## fusA (Elongation factor G), Streptococcus pneumoniae

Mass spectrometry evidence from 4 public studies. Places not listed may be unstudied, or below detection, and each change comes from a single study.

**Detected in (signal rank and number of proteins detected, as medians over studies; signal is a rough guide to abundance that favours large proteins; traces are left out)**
- cultured cells	rank 8 of 1200 (2 studies, 5 to 10)

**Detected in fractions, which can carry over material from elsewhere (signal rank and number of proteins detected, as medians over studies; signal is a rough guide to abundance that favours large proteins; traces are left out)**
- cultured cells, cell surface	rank 34 of 150 (1 study)
- cultured cells, extracellular vesicles	rank 140 of 660 (1 study)